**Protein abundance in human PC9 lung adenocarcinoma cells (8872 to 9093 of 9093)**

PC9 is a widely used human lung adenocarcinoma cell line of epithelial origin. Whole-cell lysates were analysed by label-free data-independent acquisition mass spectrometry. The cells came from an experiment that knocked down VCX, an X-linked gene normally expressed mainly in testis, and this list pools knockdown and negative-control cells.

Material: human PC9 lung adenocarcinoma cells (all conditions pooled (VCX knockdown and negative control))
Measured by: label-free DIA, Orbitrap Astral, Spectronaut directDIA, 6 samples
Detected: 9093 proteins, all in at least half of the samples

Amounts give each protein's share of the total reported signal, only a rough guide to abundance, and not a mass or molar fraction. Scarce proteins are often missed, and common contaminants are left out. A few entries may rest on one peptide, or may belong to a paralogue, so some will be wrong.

15529998 (sodium/hydrogen exchanger 2 precursor): 1.7 ppm; 4503417 (dual specificity protein phosphatase 4 isoform 1): 1.7 ppm; 47717139 (leucine-zipper-like transcriptional regulator 1): 1.7 ppm; 24430215 (interleukin-10 receptor subunit beta precursor): 1.7 ppm; 338797792 (differentially expressed in FDCP 8 homolog isoform 4): 1.7 ppm; 58761508 (midnolin): 1.7 ppm; 261278358 (bis(5'-adenosyl)-triphosphatase): 1.7 ppm; 21614513 (cytosolic 10-formyltetrahydrofolate dehydrogenase isoform 2): 1.7 ppm; 164565368 (TBC1 domain family member 14 isoform a): 1.7 ppm; 46240862 (GPI inositol-deacylase): 1.7 ppm; 226495417 (coiled-coil domain-containing protein 102A): 1.7 ppm; 187960086 (cytochrome P450 4V2): 1.7 ppm; 42476320 (sushi domain-containing protein 1 precursor): 1.7 ppm; 4503057 (alpha-crystallin B chain): 1.6 ppm; 8393018 (RWD domain-containing protein 2B): 1.6 ppm; 126157508 (inactive N-acetylated-alpha-linked acidic dipeptidase-like protein 2): 1.6 ppm; 7662072 (zinc finger and BTB domain-containing protein 39): 1.6 ppm; 166235136 (seizure 6-like protein 2 isoform 2 precursor): 1.6 ppm; 111955326 (MLX-interacting protein): 1.6 ppm; 47132585 (cAMP-dependent protein kinase type II-beta regulatory subunit): 1.6 ppm.
394025765 (tRNA-dihydrouridine(20a/20b) synthase): 1.6 ppm; 24308251 (non-lysosomal glucosylceramidase): 1.6 ppm; 239787919 (low-density lipoprotein receptor-related protein 11 precursor): 1.6 ppm; 195539368 (coiled-coil domain-containing protein 149 isoform 2): 1.6 ppm; 18129646 (uncharacterized protein C20orf111): 1.6 ppm; 207113130 (putative tRNA pseudouridine synthase Pus10): 1.6 ppm; 34013590 (rho GTPase-activating protein 22 isoform 3): 1.6 ppm; 122891872 (microcephalin isoform 1): 1.6 ppm; 56549129 (matrix-remodeling-associated protein 7 isoform 3 precursor): 1.6 ppm; 94721334 (protein FAM63B isoform a): 1.5 ppm; 217035144 (EF-hand calcium-binding domain-containing protein 7): 1.5 ppm; 157168329 (formin-1 isoform b): 1.5 ppm; 194248095 (epsin-1 isoform b): 1.5 ppm; 19923723 (ribosomal protein S6 kinase delta-1 isoform a): 1.5 ppm; 188219577 (E3 ubiquitin-protein ligase RNF19B isoform a): 1.5 ppm; 16117781 (F-box/WD repeat-containing protein 7 isoform 1): 1.5 ppm; 153070822 (methylmalonic aciduria and homocystinuria type C protein): 1.5 ppm; 7706091 (bifunctional apoptosis regulator): 1.5 ppm; 145553971 (MORC family CW-type zinc finger protein 4 isoform b): 1.5 ppm; 148540038 (UPF0538 protein C2orf76): 1.5 ppm.
20631980 (decapping and exoribonuclease protein): 1.5 ppm; 74271816 (beta-1,3-N-acetylglucosaminyltransferase radical fringe precursor): 1.5 ppm; 21687139 (UDP-GlcNAc:betaGal beta-1,3-N-acetylglucosaminyltransferase 7): 1.5 ppm; 144953880 (WW domain binding protein 1-like isoform 2): 1.5 ppm; 61744445 (ficolin-2 isoform a precursor): 1.5 ppm; 110735402 (receptor-type tyrosine-protein phosphatase U isoform 3 precursor): 1.5 ppm; 46276868 (uncharacterized protein KIAA0355): 1.5 ppm; 52487176 (E3 ubiquitin-protein ligase TRIM37): 1.5 ppm; 67010025 (transcription factor Sp4): 1.4 ppm; 4502421 (bone morphogenetic protein 1 isoform 1 precursor): 1.4 ppm; 66773038 (hsp90 co-chaperone Cdc37-like 1): 1.4 ppm; 7305013 (lysophosphatidic acid receptor 2): 1.4 ppm; 21553331 (solute carrier family 2, facilitated glucose transporter member 12): 1.4 ppm; 92091572 (dedicator of cytokinesis protein 4): 1.4 ppm; 122939172 (gap junction gamma-1 protein): 1.4 ppm; 330864783 (A-kinase anchor protein 7 isoform gamma isoform gamma): 1.4 ppm; 57864582 (hornerin): 1.4 ppm; 109659845 (filamin A-interacting protein 1-like isoform 1): 1.4 ppm; 7662358 (bis(5'-adenosyl)-triphosphatase ENPP4 precursor): 1.4 ppm; 46852161 (methyl-CpG-binding domain protein 6): 1.4 ppm.
120587027 (ubiquitin carboxyl-terminal hydrolase 31): 1.4 ppm; 387598071 (thioredoxin reductase 1, cytoplasmic isoform 5): 1.4 ppm; 78482626 (tripartite motif-containing protein 54 isoform 2): 1.4 ppm; 153792188 (zinc finger protein OZF): 1.4 ppm; 156105697 (RING finger and CCCH-type zinc finger domain-containing protein 2 isoform 1): 1.4 ppm; 149773456 (uncharacterized protein KIAA0754): 1.4 ppm; 157311649 (neogenin isoform 1 precursor): 1.4 ppm; 134948558 (ankyrin repeat domain-containing protein 12 isoform 1): 1.4 ppm; 117320535 (proline-rich protein 3 isoform a): 1.3 ppm; 20806105 (39S ribosomal protein L36, mitochondrial): 1.3 ppm; 55770858 (Golgi SNAP receptor complex member 1 isoform 2): 1.3 ppm; 514239924 (MARVEL domain-containing protein 3 isoform 2): 1.3 ppm; 4507201 (3-oxo-5-alpha-steroid 4-dehydrogenase 1): 1.3 ppm; 289063419 (kelch-like protein 7 isoform 3): 1.3 ppm; 4758444 (guanine nucleotide-binding protein subunit alpha-14): 1.3 ppm; 223005925 (zinc finger protein 805 isoform 1): 1.3 ppm; 18104962 (amyloid protein-binding protein 2): 1.3 ppm; 365906244 (protein C9orf72 isoform a): 1.3 ppm; 297374779 (fragile X mental retardation protein 1 isoform ISO7): 1.3 ppm; 167830431 (zinc finger protein 530): 1.3 ppm.
31317272 (WD repeat and FYVE domain-containing protein 3): 1.3 ppm; 145275206 (methyltransferase-like protein 4): 1.3 ppm; 150417973 (supervillin isoform 2): 1.3 ppm; 4502163 (apolipoprotein D precursor): 1.3 ppm; 55770902 (opioid growth factor receptor-like protein 1): 1.3 ppm; 41872577 (raftlin): 1.3 ppm; 166235180 (tetratricopeptide repeat protein 22 isoform 1): 1.3 ppm; 148613886 (DNA-binding protein RFX7): 1.3 ppm; 154689780 (son of sevenless homolog 2): 1.3 ppm; 270265853 (dyslexia-associated protein KIAA0319 isoform b): 1.3 ppm; 115583670 (T-lymphoma invasion and metastasis-inducing protein 1): 1.3 ppm; 256600206 (zinc finger and BTB domain-containing protein 24 isoform 1): 1.3 ppm; 106507239 (vesicular, overexpressed in cancer, prosurvival protein 1 precursor): 1.3 ppm; 24233572 (zinc finger protein 367): 1.3 ppm; 4557501 (cathepsin O preproprotein): 1.3 ppm; 145701025 (multiple epidermal growth factor-like domains protein 8 isoform 2 precursor): 1.3 ppm; 13129004 (structure-specific endonuclease subunit SLX1 isoform 1): 1.2 ppm; 94557295 (C-Jun-amino-terminal kinase-interacting protein 3 isoform 2): 1.2 ppm; 209863011 (periostin isoform 3 precursor): 1.2 ppm; 13375654 (PAXIP1-associated glutamate-rich protein 1): 1.2 ppm.
55743151 (WD repeat-containing protein 19): 1.2 ppm; 223941923 (OTU domain-containing protein 1): 1.2 ppm; 13376431 (protein FAM188A): 1.2 ppm; 222352158 (cytosolic carboxypeptidase 3): 1.2 ppm; 197927446 (sarcosine dehydrogenase, mitochondrial precursor): 1.2 ppm; 38348408 (uncharacterized protein C5orf34): 1.2 ppm; 14249722 (transmembrane protein 141): 1.2 ppm; 5032243 (probable E3 ubiquitin-protein ligase makorin-3): 1.2 ppm; 195234779 (uncharacterized protein C14orf93 precursor): 1.2 ppm; 169234778 (BTB/POZ domain-containing protein KCTD17): 1.2 ppm; 312147255 (dystrobrevin alpha isoform 10): 1.2 ppm; 15208654 (protein DGCR6): 1.2 ppm; 22538455 (nuclear receptor coactivator 1 isoform 1): 1.2 ppm; 507834075 (fibroblast growth factor receptor substrate 2): 1.2 ppm; 4504715 (polyadenylate-binding protein 4 isoform 2): 1.2 ppm; 148747866 (heparan-sulfate 6-O-sulfotransferase 1): 1.2 ppm; 4885563 (protein kinase C epsilon type): 1.2 ppm; 124248537 (uncharacterized protein C15orf57 isoform a): 1.2 ppm; 166362732 (ETS domain-containing protein Elk-1 isoform a): 1.2 ppm; 27436910 (partner and localizer of BRCA2): 1.2 ppm.
118150654 (centrosomal protein kizuna isoform 1): 1.2 ppm; 45269141 (multimerin-1 precursor): 1.1 ppm; 13435361 (desmocollin-1 isoform Dsc1a preproprotein): 1.1 ppm; 171460956 (SUMO-specific isopeptidase USPL1): 1.1 ppm; 4557873 (uroporphyrinogen-III synthase): 1.1 ppm; 396941648 (DNA-binding death effector domain-containing protein 2 isoform 1): 1.1 ppm; 13376060 (UPF0454 protein C12orf49 precursor): 1.1 ppm; 9506687 (DNA damage-inducible transcript 4 protein): 1.1 ppm; 57863255 (zinc finger SWIM domain-containing protein 3): 1.1 ppm; 21322252 (androgen receptor isoform 1): 1.1 ppm; 4506869 (secreted and transmembrane protein 1 precursor): 1.1 ppm; 190194429 (zinc finger protein 267 isoform 1): 1.1 ppm; 27363458 (leucine-rich repeat and fibronectin type-III domain-containing protein 4 precursor): 1.1 ppm; 118197272 (autophagy-related protein 2 homolog B): 1.1 ppm; 12383082 (5' exonuclease Apollo): 1.1 ppm; 7662170 (NUAK family SNF1-like kinase 1): 1.1 ppm; 269847040 (REST corepressor 2): 1.1 ppm; 4505777 (PHD finger protein 1 isoform a): 1.1 ppm; 209862903 (leucine-rich repeats and immunoglobulin-like domains protein 3 isoform 1 precursor): 1.1 ppm; 39812229 (importin subunit alpha-6): 1.1 ppm.
28557781 (protein kinase C eta type): 1 ppm; 330864707 (protein RIC1 homolog isoform a): 1 ppm; 110349730 (putative deoxyribonuclease TATDN3 isoform 1): 1 ppm; 37655167 (E3 ubiquitin-protein ligase RNF135 isoform 1): 1 ppm; 62860046 (DNA annealing helicase and endonuclease ZRANB3): 1 ppm; 11545873 (SPARC-related modular calcium-binding protein 1 isoform 2 precursor): 1 ppm; 4505787 (elafin preproprotein): 1 ppm; 223633995 (HBS1-like protein isoform 3): 1 ppm; 109134355 (coiled-coil domain-containing protein 41): 0.99 ppm; 304434798 (ras association domain-containing protein 10): 0.96 ppm; 223671925 (protein FAM185A isoform 1): 0.96 ppm; 239735575 (otoancorin isoform 3): 0.96 ppm; 157412259 (isoprenoid synthase domain-containing protein isoform a): 0.95 ppm; 4557427 (ectonucleoside triphosphate diphosphohydrolase 5 precursor): 0.95 ppm; 34304360 (nephrocystin-3): 0.94 ppm; 27886555 (nuclear factor of activated T-cells, cytoplasmic 3 isoform 3): 0.92 ppm; 7657619 (sushi repeat-containing protein SRPX2 precursor): 0.92 ppm; 239048792 (E3 ubiquitin-protein ligase CHFR isoform 1): 0.91 ppm; 38708299 (equilibrative nucleoside transporter 2): 0.91 ppm; 300193045 (TNF receptor-associated factor 1 isoform a): 0.91 ppm.
23510362 (tyrosine-protein kinase Fyn isoform b): 0.91 ppm; 45356743 (N-lysine methyltransferase SETD8): 0.9 ppm; 25914749 (multidrug resistance-associated protein 7 isoform MRP7A): 0.89 ppm; 223468600 (leishmanolysin-like peptidase isoform 1): 0.88 ppm; 221316614 (extracellular matrix protein 1 isoform 1 precursor): 0.88 ppm; 109637791 (transcription factor TFIIIB component B'' homolog): 0.88 ppm; 38505207 (protein aurora borealis): 0.87 ppm; 11497043 (disintegrin and metalloproteinase domain-containing protein 22 isoform 5 preproprotein): 0.87 ppm; 31377591 (sestrin-3 isoform 1): 0.86 ppm; 223278368 (neuralized-like protein 1A): 0.86 ppm; 51477702 (SWI/SNF-related matrix-associated actin-dependent regulator of chromatin subfamily D member 3 isoform 2): 0.84 ppm; 22547121 (tumor necrosis factor receptor superfamily member 10C precursor): 0.84 ppm; 109255230 (centrosomal protein of 170 kDa isoform beta): 0.84 ppm; 188219549 (ankyrin repeat domain-containing protein 32): 0.83 ppm; 330417916 (cyclic AMP-dependent transcription factor ATF-3 isoform 5): 0.82 ppm; 130977759 (tyrosine-protein kinase Tec): 0.82 ppm; 386642913 (paired box protein Pax-6 isoform b): 0.8 ppm; 50409804 (anaphase-promoting complex subunit 11 isoform 2): 0.79 ppm; 31340735 (zinc finger protein 445): 0.78 ppm; 63054848 (coiled-coil domain-containing protein 34 isoform 1): 0.77 ppm.
393539038 (tristetraprolin): 0.76 ppm; 23510323 (nephrocystin-4): 0.73 ppm; 4506259 (prostaglandin E2 receptor EP4 subtype): 0.73 ppm; 38016919 (UPF0472 protein C16orf72): 0.73 ppm; 15055543 (serine/arginine-rich splicing factor 8): 0.72 ppm; 166362740 (proteinase-activated receptor 1 precursor): 0.72 ppm; 11545906 (fructosamine-3-kinase): 0.71 ppm; 5729781 (complexin-1): 0.71 ppm; 289577096 (protein Shroom1 isoform 2): 0.7 ppm; 207028781 (zinc finger and SCAN domain-containing protein 5B): 0.7 ppm; 19743571 (TRAF family member-associated NF-kappa-B activator isoform b): 0.69 ppm; 197333800 (NXPE family member 3 precursor): 0.67 ppm; 225903424 (putative deoxyribonuclease TATDN2): 0.66 ppm; 145309324 (FH2 domain-containing protein 1): 0.66 ppm; 21361137 (transcriptional repressor NF-X1 isoform 1): 0.64 ppm; 255652947 (V-set and immunoglobulin domain-containing protein 10-like precursor): 0.62 ppm; 506949376 (zinc finger protein 3 isoform 2): 0.62 ppm; 222352141 (DTW domain-containing protein 1): 0.57 ppm; 20070103 (transcriptional enhancer factor TEF-4 isoform 3): 0.55 ppm; 308153327 (pleckstrin homology domain-containing family A member 8 isoform 1): 0.52 ppm.
196259796 (SUMO-interacting motif-containing protein 1): 0.52 ppm; 153792305 (leucine-rich repeat-containing protein 58): 0.51 ppm; 282394030 (E3 ubiquitin-protein ligase MIB2 isoform 1): 0.51 ppm; 41281981 (TIR domain-containing adapter molecule 1): 0.51 ppm; 14670375 (stathmin-3 isoform 1): 0.5 ppm; 8923528 (uncharacterized protein C2orf42): 0.49 ppm; 115529482 (neural cell adhesion molecule 1 isoform 2 precursor): 0.48 ppm; 167234429 (zinc finger and BTB domain-containing protein 17 isoform 2): 0.45 ppm; 119964723 (radiation-inducible immediate-early gene IEX-1): 0.45 ppm; 89363017 (collagen alpha-2(V) chain preproprotein): 0.44 ppm; 62953127 (polyhomeotic-like protein 1): 0.44 ppm; 41462412 (solute carrier family 25 member 35): 0.44 ppm; 109255226 (centrosomal protein of 63 kDa isoform c): 0.42 ppm; 117414162 (leucine-rich repeat and coiled-coil domain-containing protein 1): 0.41 ppm; 4758150 (DNA fragmentation factor subunit beta): 0.39 ppm; 23308551 (BTB/POZ domain-containing protein KCTD7 isoform 1): 0.38 ppm; 166235171 (choline transporter-like protein 3 isoform 2): 0.37 ppm; 32455236 (DNA helicase B): 0.33 ppm; 58331242 (FH1/FH2 domain-containing protein 3): 0.3 ppm; 269315852 (ankyrin repeat domain-containing protein 13D): 0.27 ppm.
374858051 (nucleolar protein 16 isoform 1): 0.21 ppm; 262118265 (RANBP2-like and GRIP domain-containing protein 1): 0.13 ppm.